**5570819 – CD109 antigen, Aedes aegypti [A0A6I8TGJ1]**

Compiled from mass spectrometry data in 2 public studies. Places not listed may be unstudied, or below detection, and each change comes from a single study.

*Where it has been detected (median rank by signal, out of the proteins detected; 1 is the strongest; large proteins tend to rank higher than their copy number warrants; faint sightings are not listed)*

testis (Aedes aegypti with Wolbachia pipientis) — #84 of 2400 (1 study)
larva — #360 of 860 (1 study)

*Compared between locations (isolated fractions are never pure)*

early embryo vs testis, in Aedes aegypti: quantified only in testis (n=3)